# Rattus norvegicus Hycc2 (Hyccin PI4KA lipid kinase complex subunit 2)

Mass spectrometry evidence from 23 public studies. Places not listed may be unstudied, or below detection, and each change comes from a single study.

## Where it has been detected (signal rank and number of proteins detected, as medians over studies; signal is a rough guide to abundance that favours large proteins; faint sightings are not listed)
cerebellum molecular layer  #1100 of 5100 (1 study)
cerebellar white matter  #1600 of 4900 (1 study)
nucleus accumbens  #1800 of 5900 (2 studies, 1300 to 2200)
visual cortex  #1000 of 1900 (1 study)
medial prefrontal cortex  #1700 of 4500 (1 study)
hippocampus  #1900 of 4800 (7 studies, 1500 to 2700)
neocortex  #1600 of 3300 (1 study)
medial amygdala  #1900 of 4500 (1 study)
brain  #2000 of 3900 (3 studies, 1900 to 2700)
frontal cortex  #3200 of 5800 (2 studies, 2700 to 3700)
kidney  #3700 of 7600 (2 studies, 3500 to 3900)
kidney tubules  #3300 of 5900 (1 study)
submandibular gland  #3000 of 4700 (1 study)
glomerulus  #3800 of 6200 (1 study)
spinal cord  #4400 of 6900 (2 studies, 4100 to 4800)
INS-1E cells  #6900 of 10000 (1 study)

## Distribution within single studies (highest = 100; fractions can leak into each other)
fractions of INS-1E cells: nucleus 100, membranes 20, whole 15, cytoplasm 12

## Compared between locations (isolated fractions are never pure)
nucleus vs total lysate — Rattus norvegicus INS-1E cells — 6.2x higher (n=3)

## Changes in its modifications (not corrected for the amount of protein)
S441 phosphorylation (Q4V7D4): cyclosporine A (3 days) vs saline vehicle — kidney of Wistar rats — 1.4x higher (n=4)